**Cricetulus griseus Coro1b (Coronin)**

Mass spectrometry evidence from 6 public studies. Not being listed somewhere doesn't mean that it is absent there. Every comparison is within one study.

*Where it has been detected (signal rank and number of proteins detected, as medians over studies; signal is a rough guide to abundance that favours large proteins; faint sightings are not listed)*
  CHO cells [no. 180 of 1100 (1 study)]
  CHO-K1 cells [no. 480 of 3700 (4 studies, 340 to 490)]
  CHO-K1GS cells [no. 760 of 4700 (1 study)]

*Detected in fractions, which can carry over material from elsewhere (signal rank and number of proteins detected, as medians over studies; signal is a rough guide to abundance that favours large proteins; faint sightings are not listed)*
  CHO cells, culture medium [no. 230 of 1400 (1 study)]

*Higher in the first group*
  concentrated feed (hyperosmolality) vs control medium addition, day 6, in CHO DP-12 cells in fed-batch suspension culture, day 6: 1.6x (n=4)

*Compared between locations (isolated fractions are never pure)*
  small extracellular vesicles vs microvesicles, late death phase, in Cricetulus griseus CHO-K1 cells: quantified only in MV late death (n=2)